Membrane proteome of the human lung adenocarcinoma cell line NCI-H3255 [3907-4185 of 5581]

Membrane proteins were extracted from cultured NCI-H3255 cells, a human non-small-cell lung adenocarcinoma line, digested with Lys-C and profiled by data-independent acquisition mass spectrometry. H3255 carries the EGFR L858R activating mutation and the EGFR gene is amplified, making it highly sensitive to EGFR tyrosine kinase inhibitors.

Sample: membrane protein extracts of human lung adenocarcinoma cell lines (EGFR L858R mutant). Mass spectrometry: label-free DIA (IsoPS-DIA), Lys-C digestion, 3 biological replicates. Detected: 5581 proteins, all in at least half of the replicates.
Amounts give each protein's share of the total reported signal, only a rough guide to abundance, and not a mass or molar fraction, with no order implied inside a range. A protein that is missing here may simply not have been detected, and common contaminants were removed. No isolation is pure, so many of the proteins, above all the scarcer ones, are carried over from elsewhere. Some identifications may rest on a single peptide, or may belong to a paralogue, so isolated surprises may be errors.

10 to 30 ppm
Protein AAR2 homolog (AAR2)
Protein ABHD13 (ABHD13): usual location: membrane
Abl interactor 1 (ABI1): usual location: cytoplasm and nucleus
Uncharacterized aarF domain-containing protein kinase 5 (ADCK5): usual location: membrane
Arf-GAP with GTPase, ANK repeat and PH domain-containing protein 3 (AGAP3): usual location: cytoplasm
AH receptor-interacting protein (AIP): usual location: cytoplasm
Aldehyde dehydrogenase family 16 member A1 (ALDH16A1)
Delta-1-pyrroline-5-carboxylate dehydrogenase, mitochondrial (ALDH4A1): usual location: mitochondrion
E3 ubiquitin-protein ligase AMFR (AMFR): usual location: endoplasmic reticulum
Angiopoietin-related protein 2 (ANGPTL2): usual location: secreted
AT-rich interactive domain-containing protein 2 (ARID2): usual location: nucleus
Beta-1,4-galactosyltransferase 2 (B4GALT2): usual location: Golgi
Tyrosine-protein kinase BAZ1B (BAZ1B): usual location: nucleus
Breakpoint cluster region protein (BCR): usual location: postsynaptic density and cell projection
Biogenesis of lysosome-related organelles complex 1 subunit 1 (BLOC1S1): usual location: mitochondrion and cytoplasm
Bromodomain-containing protein 9 (BRD9): usual location: nucleus
Transcription factor BTF3 (BTF3): usual location: cytoplasm and nucleus
Uncharacterized protein C11orf52 (C11orf52)
CDK5 and ABL1 enzyme substrate 2 (CABLES2)
VWFA and cache domain-containing protein 1 (CACHD1): usual location: membrane
Cyclin-dependent kinase 16 (CDK16): usual location: cytoplasm and cytoplasmic vesicle
CDKN2A-interacting protein (CDKN2AIP): usual location: nucleus and nucleoplasm
Ceramide kinase (CERK): usual location: cytoplasm and cell membrane
Cysteine-rich hydrophobic domain-containing protein 1 (CHIC1): usual location: cell membrane and cytoplasmic vesicle
C-type lectin domain family 7 member A (CLEC7A): usual location: cell membrane and cytoplasm
COP9 signalosome complex subunit 7b (COPS7B): usual location: cytoplasm and nucleus
Cleavage and polyadenylation specificity factor subunit 6 (CPSF6): usual location: nucleus and nucleoplasm
Cysteine-rich protein 1 (CRIP1)
Cancer/testis antigen family 45 member A10 (CT45A10/CT45A8/CT45A9/…): usual location: nucleus
Cytochrome P450 7B1 (CYP7B1): usual location: endoplasmic reticulum and microsome membrane
Cysteine-rich tail protein 1 (CYSRT1): usual location: cornified envelope
ATP-dependent DNA helicase DDX31 (DDX31): usual location: nucleus and nucleolus
ATP-dependent RNA helicase DDX50 (DDX50): usual location: nucleus and nucleolus
Probable ATP-dependent RNA helicase DDX52 (DDX52): usual location: nucleus and nucleolus
ATP-dependent RNA helicase DDX54 (DDX54): usual location: nucleus and nucleolus
Sphingolipid delta(4)-desaturase/C4-monooxygenase DES2 (DEGS2): usual location: endoplasmic reticulum
Deoxyribose-phosphate aldolase (DERA): usual location: cytoplasm and cytoplasmic granule
Dynamin-binding protein (DNMBP): usual location: cytoplasm and Golgi
Dedicator of cytokinesis protein 5 (DOCK5): usual location: cytoplasm and cell membrane
Dipeptidyl peptidase 9 (DPP9): usual location: cytoplasm and cytosol
Eukaryotic translation initiation factor 1A, Y-chromosomal (EIF1AY/EIF1AX): usual location: cytoplasm
Echinoderm microtubule-associated protein-like 1 (EML1): usual location: cytoplasm and perinuclear region
Ectonucleotide pyrophosphatase/phosphodiesterase family member 5 (ENPP5): usual location: secreted and membrane
Band 4.1-like protein 1 (EPB41L1): usual location: cytoplasm and cytoskeleton
Endoplasmic reticulum aminopeptidase 2 (ERAP2): usual location: endoplasmic reticulum
FAS-associated factor 1 (FAF1): usual location: nucleus
Protein FAM114A2 (FAM114A2)
Constitutive coactivator of peroxisome proliferator-activated receptor gamma (FAM120B): usual location: nucleus
Protein FAM171A2 (FAM171A2): usual location: membrane
FHF complex subunit HOOK-interacting protein 1B (FHIP1B)
FHF complex subunit HOOK interacting protein 2A (FHIP2A)
Peptidyl-prolyl cis-trans isomerase FKBP10 (FKBP10): usual location: endoplasmic reticulum
Protein FMC1 homolog (FMC1): usual location: mitochondrion
Protein farnesyltransferase/geranylgeranyltransferase type-1 subunit alpha (FNTA)
Protein farnesyltransferase subunit beta (FNTB)
Focadhesin (FOCAD): usual location: cell junction and focal adhesion
Far upstream element-binding protein 1 (FUBP1): usual location: nucleus
Guanine nucleotide-binding protein-like 3-like protein (GNL3L): usual location: nucleus and nucleolus
N-acetylglucosamine-1-phosphotransferase subunits alpha/beta (GNPTAB): usual location: Golgi
Golgin subfamily A member 2 (GOLGA2): usual location: Golgi and endoplasmic reticulum
Golgi phosphoprotein 3-like (GOLPH3L): usual location: Golgi
Glypican-6 (GPC6): usual location: cell membrane and secreted
Alanine aminotransferase 2 (GPT2)
Growth factor receptor-bound protein 2 (GRB2): usual location: nucleus and cytoplasm
General transcription factor 3C polypeptide 3 (GTF3C3): usual location: nucleus
Helicase-like transcription factor (HLTF): usual location: cytoplasm and nucleus
Abasic site processing protein HMCES (HMCES): usual location: chromosome
Serine protease hepsin (HPN): usual location: cell membrane and apical cell membrane
Heparanase (HPSE): usual location: lysosome and secreted
Huntingtin (HTT): usual location: cytoplasm and nucleus
Integrator complex subunit 1 (INTS1): usual location: nucleus
Integrator complex subunit 4 (INTS4): usual location: nucleus and cytoplasm
Iron-responsive element-binding protein 2 (IREB2): usual location: cytoplasm
Ubiquitin-like protein ISG15 (ISG15): usual location: cytoplasm and secreted
Sickle tail protein homolog (KIAA1217): usual location: cytoplasm and cytoskeleton
Kinesin-like protein KIF2A (KIF2A): usual location: cytoplasm and cytoskeleton
Low density lipoprotein receptor adapter protein 1 (LDLRAP1): usual location: cytoplasm
Lon protease homolog 2, peroxisomal (LONP2): usual location: peroxisome
Leucine-rich repeats and immunoglobulin-like domains protein 2 (LRIG2): usual location: cell membrane and cytoplasm
Alpha-2-macroglobulin receptor-associated protein (LRPAP1): usual location: rough endoplasmic reticulum lumen and endoplasmic reticulum
Leucine-rich repeat-containing protein 49 (LRRC49): usual location: cytoplasm and cytoskeleton
Melanoma-associated antigen B2 (MAGEB2)
Methylcrotonoyl-CoA carboxylase subunit alpha, mitochondrial (MCCC1): usual location: mitochondrion
Double-strand break repair protein MRE11 (MRE11): usual location: nucleus and chromosome
Large ribosomal subunit protein bL19m (MRPL19): usual location: mitochondrion
5-formyltetrahydrofolate cyclo-ligase (MTHFS): usual location: cytoplasm
Poly(A) RNA polymerase, mitochondrial (MTPAP): usual location: cytoplasm and mitochondrion
N-alpha-acetyltransferase 10 (NAA10): usual location: cytoplasm and nucleus
Glutamine-dependent NAD(+) synthetase (NADSYN1)
NADH dehydrogenase [ubiquinone] iron-sulfur protein 8, mitochondrial (NDUFS8): usual location: mitochondrion
Ribosome quality control complex subunit NEMF (NEMF): usual location: cytoplasm and cytosol
Neogenin (NEO1): usual location: cell membrane
Helix-loop-helix protein 2 (NHLH2): usual location: nucleus
Nipped-B-like protein (NIPBL): usual location: nucleus and chromosome
Nitric oxide-associated protein 1 (NOA1): usual location: mitochondrion
Nucleolar protein 11 (NOL11): usual location: nucleus and nucleolus
Nitric oxide synthase-interacting protein (NOSIP): usual location: cytoplasm and nucleus
Neurogenic locus notch homolog protein 1 (NOTCH1): usual location: cell membrane and late endosome membrane
5'-nucleotidase domain-containing protein 2 (NT5DC2): usual location: cytoplasm
Opioid growth factor receptor (OGFR): usual location: cytoplasm and nucleus
Protein orai-2 (ORAI2): usual location: cell membrane
Membrane progestin receptor gamma (PAQR5): usual location: cell membrane
Partitioning defective 3 homolog (PARD3): usual location: cytoplasm and endomembrane system
Pyridoxal kinase (PDXK): usual location: cytoplasm and cytosol
ATP-dependent 6-phosphofructokinase, muscle type (PFKM): usual location: cytoplasm
Phosphoglucomutase-1 (PGM1): usual location: cytoplasm
Glucose 1,6-bisphosphate synthase (PGM2L1): usual location: cytoplasm and cytosol
Phosphoacetylglucosamine mutase (PGM3)
Phosphorylase b kinase regulatory subunit beta (PHKB): usual location: cell membrane
Protein PHTF1 (PHTF1): usual location: endoplasmic reticulum and Golgi
Phosphatidylinositol 4-kinase beta (PI4KB): usual location: endomembrane system and mitochondrion
Membrane-associated tyrosine- and threonine-specific cdc2-inhibitory kinase (PKMYT1): usual location: endoplasmic reticulum and Golgi
Pyridoxal phosphate homeostasis protein (PLPBP)
DNA-directed RNA polymerase II subunit RPB1 (POLR2A): usual location: nucleus and cytoplasm
Suppressor of SWI4 1 homolog (PPAN): usual location: nucleus and nucleolus
Neurabin-1 (PPP1R9A): usual location: cytoplasm and cytoskeleton
cAMP-dependent protein kinase type I-beta regulatory subunit (PRKAR1B): usual location: cell membrane
Protein arginine N-methyltransferase 5 (PRMT5): usual location: cytoplasm and nucleus
U4/U6 small nuclear ribonucleoprotein Prp3 (PRPF3): usual location: nucleus
Protein PRRC2C (PRRC2C): usual location: cytoplasm and stress granule
Pentatricopeptide repeat-containing protein 1, mitochondrial (PTCD1): usual location: mitochondrion
Tyrosine-protein phosphatase non-receptor type 3 (PTPN3): usual location: cell membrane and cytoplasm
Pumilio homolog 2 (PUM2): usual location: cytoplasm and cytoplasmic granule
Pumilio homolog 3 (PUM3): usual location: nucleus and nucleolus
Transcriptional regulator QRICH1 (QRICH1): usual location: nucleus and cytoplasm
Geranylgeranyl transferase type-2 subunit alpha (RABGGTA)
mRNA export factor RAE1 (RAE1): usual location: cytoplasm and nucleus
Rap guanine nucleotide exchange factor 6 (RAPGEF6): usual location: cytoplasm and cell membrane
RNA-binding protein 26 (RBM26)
Inactive rhomboid protein 2 (RHBDF2): usual location: endoplasmic reticulum and cell membrane
Proto-oncogene tyrosine-protein kinase ROS (ROS1): usual location: cell membrane
Ribosomal protein eL42-like (RPL36AL): usual location: cytoplasm
Ribosomal protein S6 kinase alpha-4 (RPS6KA4): usual location: nucleus
Mitochondrial mRNA pseudouridine synthase RPUSD3 (RPUSD3): usual location: mitochondrion
RNA polymerase I-specific transcription initiation factor RRN3 (RRN3): usual location: nucleus and nucleolus
Small COPII coat GTPase SAR1B (SAR1B): usual location: endoplasmic reticulum and Golgi
Sec1 family domain-containing protein 2 (SCFD2)
Nucleoporin SEH1 (SEH1L): usual location: chromosome and centromere
Paired amphipathic helix protein Sin3a (SIN3A): usual location: nucleus and nucleolus
Signal-induced proliferation-associated 1-like protein 1 (SIPA1L1): usual location: cytoplasm and cytoskeleton
Signal-induced proliferation-associated 1-like protein 2 (SIPA1L2)
Glucose-6-phosphate exchanger SLC37A1 (SLC37A1): usual location: endoplasmic reticulum
Sodium/mannose cotransporter SLC5A10 (SLC5A10): usual location: apical cell membrane
U1 small nuclear ribonucleoprotein C (SNRPC): usual location: nucleus
Sorting nexin-30 (SNX30): usual location: early endosome membrane
Sorcin (SRI): usual location: cytoplasm and sarcoplasmic reticulum membrane
Serine/arginine-rich splicing factor 11 (SRSF11): usual location: nucleus
Serine/arginine-rich splicing factor 5 (SRSF5): usual location: nucleus
Serine/arginine-rich splicing factor 6 (SRSF6): usual location: nucleus
Alpha-N-acetylgalactosaminide alpha-2,6-sialyltransferase 2 (ST6GALNAC2): usual location: Golgi
Tapasin-related protein (TAPBPL): usual location: cell membrane and endoplasmic reticulum
TBC1 domain family member 10A (TBC1D10A): usual location: cell projection and microvillus
TBC1 domain family member 8B (TBC1D8B): usual location: cytoplasm and cytosol
Serine/threonine-protein kinase TBK1 (TBK1): usual location: cytoplasm
Transcription elongation regulator 1 (TCERG1): usual location: nucleus
Cytotoxic granule associated RNA binding protein TIA1 (TIA1): usual location: nucleus and cytoplasm
E3 ubiquitin-protein ligase TM129 (TMEM129): usual location: endoplasmic reticulum
Transmembrane protein 14DP (TMEM14DP/TMEM14B): usual location: membrane
Transmembrane protein 185B (TMEM185B): usual location: membrane
TATA element modulatory factor (TMF1): usual location: cytoplasm and nucleus
TOM1-like protein 1 (TOM1L1): usual location: Golgi and endosome membrane
E3 ubiquitin-protein ligase TRAF7 (TRAF7): usual location: cytoplasmic vesicle and cytoplasm
Translocating chain-associated membrane protein 2 (TRAM2): usual location: membrane
Trafficking protein particle complex subunit 11 (TRAPPC11): usual location: Golgi
tRNA (guanine(37)-N(1))-methyltransferase (TRMT5): usual location: mitochondrion and nucleus
Tetratricopeptide repeat protein 39B (TTC39B)
Tetratricopeptide repeat protein 39C (TTC39C)
Alpha-tocopherol transfer protein-like (TTPAL)
Gamma-tubulin complex component 3 (TUBGCP3): usual location: cytoplasm and cytoskeleton
Twinfilin-2 (TWF2): usual location: cytoplasm and cytoskeleton
Alpha-taxilin (TXLNA)
Thioredoxin domain-containing protein 12 (TXNDC12): usual location: endoplasmic reticulum
NEDD8-activating enzyme E1 catalytic subunit (UBA3)
Ubiquitin-conjugating enzyme E2 J1 (UBE2J1): usual location: endoplasmic reticulum
Ubiquitin-fold modifier-conjugating enzyme 1 (UFC1)
Nucleolar pre-ribosomal-associated protein 1 (URB1): usual location: nucleus and nucleolus
U3 small nucleolar RNA-associated protein 4 homolog (UTP4): usual location: nucleus and nucleolus
Intermembrane lipid transfer protein VPS13B (VPS13B): usual location: recycling endosome membrane and cytoplasmic vesicle
Vacuolar protein sorting-associated protein 26B (VPS26B): usual location: cytoplasm and membrane
Vacuolar protein sorting-associated protein 33B (VPS33B): usual location: late endosome membrane and lysosome
WASH complex subunit 5 (WASHC5): usual location: cytoplasm and cytosol
Zinc finger CCCH domain-containing protein 13 (ZC3H13): usual location: nucleus and nucleoplasm
Zinc finger FYVE domain-containing protein 21 (ZFYVE21): usual location: cell junction and focal adhesion

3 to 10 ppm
Monoacylglycerol lipase ABHD2 (ABHD2): usual location: cell projection and cilium
Disintegrin and metalloproteinase domain-containing protein 19 (ADAM19): usual location: membrane
Aldo-keto reductase family 1 member C2 (AKR1C2): usual location: cytoplasm and cytosol
AP-1 complex subunit sigma-2 (AP1S2): usual location: Golgi and cytoplasmic vesicle membrane
Rho guanine nucleotide exchange factor 5 (ARHGEF5): usual location: cytoplasm and nucleus
Rho guanine nucleotide exchange factor 7 (ARHGEF7): usual location: cell junction and focal adhesion
Actin-related protein 2/3 complex subunit 1A (ARPC1A): usual location: cytoplasm and cytoskeleton
Serine-protein kinase ATM (ATM): usual location: nucleus and cytoplasmic vesicle
Apoptosis regulator BAX (BAX): usual location: mitochondrion and cytoplasm
BSD domain-containing protein 1 (BSDC1)
CD2-associated protein (CD2AP): usual location: cytoplasm and cytoskeleton
Tumor necrosis factor receptor superfamily member 5 (CD40): usual location: cell membrane and secreted
Cadherin-2 (CDH2): usual location: cell membrane and sarcolemma
Chromodomain-helicase-DNA-binding protein 1 (CHD1): usual location: nucleus and cytoplasm
Cordon-bleu protein-like 1 (COBLL1)
Collagen alpha-1(XVII) chain (COL17A1): usual location: cell junction and hemidesmosome
Plasma membrane ascorbate-dependent reductase CYBRD1 (CYBRD1): usual location: cell membrane and apical cell membrane
DDB1- and CUL4-associated factor 1 (DCAF1): usual location: cytoplasm and nucleus
DENN domain-containing protein 10 (DENND10): usual location: late endosome
DEP domain-containing mTOR-interacting protein (DEPTOR): usual location: lysosome
Dihydrofolate reductase (DHFR): usual location: mitochondrion and cytoplasm
Dehydrogenase/reductase SDR family member 1 (DHRS1): usual location: endoplasmic reticulum
Divergent protein kinase domain 2A (DIPK2A): usual location: cytoplasmic vesicle and copi-coated vesicle
Desmoglein-2 (DSG2): usual location: cell membrane and cell junction
Segment polarity protein dishevelled homolog DVL-3 (DVL3): usual location: cytoplasm
Ectonucleoside triphosphate diphosphohydrolase 4 (ENTPD4): usual location: cytoplasmic vesicle and autophagosome membrane
Ectopic P granules protein 5 homolog (EPG5): usual location: cytoplasm and perinuclear region
Epsin-2 (EPN2): usual location: cytoplasm and cytoplasmic vesicle
Epidermal growth factor receptor substrate 15 (EPS15): usual location: cytoplasm and cell membrane
Epidermal growth factor receptor substrate 15-like 1 (EPS15L1): usual location: cell membrane and nucleus
ELKS/Rab6-interacting/CAST family member 1 (ERC1): usual location: cytoplasm and cytoskeleton
Nuclease EXOG, mitochondrial (EXOG): usual location: mitochondrion
Polypeptide N-acetylgalactosaminyltransferase 14 (GALNT14): usual location: Golgi
1,4-alpha-glucan-branching enzyme (GBE1)
GRIP and coiled-coil domain-containing protein 1 (GCC1): usual location: cytoplasm and Golgi
GDP-mannose 4,6 dehydratase (GMDS)
GrpE protein homolog 1, mitochondrial (GRPEL1): usual location: mitochondrion
Maleylacetoacetate isomerase (GSTZ1): usual location: cytoplasm
E3 ubiquitin-protein ligase HERC2 (HERC2): usual location: cytoplasm and cytoskeleton
Kelch-like ECH-associated protein 1 (KEAP1): usual location: cytoplasm and nucleus
Kinesin-like protein KIF13B (KIF13B): usual location: cytoplasm and cytoskeleton
Leucine-rich repeat and WD repeat-containing protein 1 (LRWD1): usual location: nucleus and chromosome
Mitochondrial intermediate peptidase (MIPEP): usual location: mitochondrion
Vacuolar fusion protein MON1 homolog B (MON1B)
Small ribosomal subunit protein uS14m (MRPS14): usual location: mitochondrion
Large ribosomal subunit protein mL66 (MRPS18A): usual location: mitochondrion
Mevalonate kinase (MVK): usual location: cytoplasm and peroxisome
NADH dehydrogenase [ubiquinone] flavoprotein 1, mitochondrial (NDUFV1): usual location: mitochondrion
Merlin (NF2): usual location: cell projection and filopodium membrane
Nuclear valosin-containing protein-like (NVL): usual location: nucleus and nucleoplasm
NXPE family member 3 (NXPE3): usual location: secreted
Protein O-GlcNAcase (OGA): usual location: nucleus and cytoplasm
Protein mono-ADP-ribosyltransferase PARP4 (PARP4): usual location: cytoplasm and nucleus
Protocadherin alpha-12 (PCDHA12): usual location: cell membrane
Protocadherin alpha-4 (PCDHA4): usual location: cell membrane
Astrocytic phosphoprotein PEA-15 (PEA15): usual location: cytoplasm
Glycerol-3-phosphate phosphatase (PGP)
Peptidyl-prolyl cis-trans isomerase NIMA-interacting 4 (PIN4): usual location: nucleus and nucleolus
DNA-directed RNA polymerase I subunit RPA2 (POLR1B): usual location: nucleus and nucleolus
Ribonucleases P/MRP protein subunit POP1 (POP1): usual location: nucleus and nucleolus
Ribonuclease P protein subunit p20 (POP7): usual location: nucleus and nucleolus
Prolyl endopeptidase (PREP): usual location: cytoplasm
Prostaglandin E synthase 2 (PTGES2): usual location: Golgi and cytoplasm
Protein tyrosine phosphatase type IVA 3 (PTP4A3): usual location: cell membrane and early endosome
Receptor-type tyrosine-protein phosphatase mu (PTPRM): usual location: cell membrane
RalA-binding protein 1 (RALBP1): usual location: cell membrane and cytoplasm
Ran-binding protein 6 (RANBP6): usual location: cytoplasm and nucleus
Reticulocalbin-2 (RCN2): usual location: endoplasmic reticulum
Epsilon-sarcoglycan (SGCE): usual location: cell membrane and sarcolemma
Solute carrier family 22 member 4 (SLC22A4): usual location: apical cell membrane and basal cell membrane
Sodium-coupled neutral amino acid transporter 7 (SLC38A7): usual location: lysosome and cell projection
Solute carrier family 66 member 2 (SLC66A2): usual location: membrane
SWI/SNF complex subunit SMARCC1 (SMARCC1): usual location: nucleus and cytoplasm
Sphingomyelin phosphodiesterase 2 (SMPD2): usual location: cell membrane
Sorting nexin-5 (SNX5): usual location: endosome and early endosome
Proto-oncogene tyrosine-protein kinase Src (SRC): usual location: cell membrane and mitochondrion
Serine/threonine-protein kinase 3 (STK3): usual location: cytoplasm and nucleus
Striatin-3 (STRN3): usual location: cytoplasm and membrane
Syntaxin-binding protein 1 (STXBP1): usual location: cytoplasm and cytosol
Supervillin (SVIL): usual location: cell membrane and cytoplasm
Nesprin-1 (SYNE1): usual location: nucleus and cytoplasm
Synaptojanin-2 (SYNJ2): usual location: cytoplasm and cell membrane
Transcriptional enhancer factor TEF-1 (TEAD1/TEAD4/TEAD2/…): usual location: nucleus
Triokinase/FMN cyclase (TKFC)
Transmembrane and ubiquitin-like domain-containing protein 1 (TMUB1): usual location: membrane and postsynaptic cell membrane
TP53-binding protein 1 (TP53BP1): usual location: nucleus and chromosome
E3 ubiquitin-protein ligase TRIM33 (TRIM33): usual location: nucleus
E3 ubiquitin-protein ligase TRIM56 (TRIM56): usual location: cytoplasm
CCA tRNA nucleotidyltransferase 1, mitochondrial (TRNT1): usual location: mitochondrion and cytoplasm
Ubiquitin recognition factor in ER-associated degradation protein 1 (UFD1): usual location: nucleus and cytoplasm
WD repeat-containing protein 26 (WDR26): usual location: cytoplasm and nucleus
WD repeat-containing protein 37 (WDR37): usual location: cytoplasm and nucleus
tRNA (guanine-N(7)-)-methyltransferase non-catalytic subunit WDR4 (WDR4): usual location: nucleus and chromosome
Pre-mRNA-splicing factor SYF1 (XAB2): usual location: nucleus
Exportin-4 (XPO4): usual location: cytoplasm and nucleus
Exportin-7 (XPO7): usual location: cytoplasm and nucleus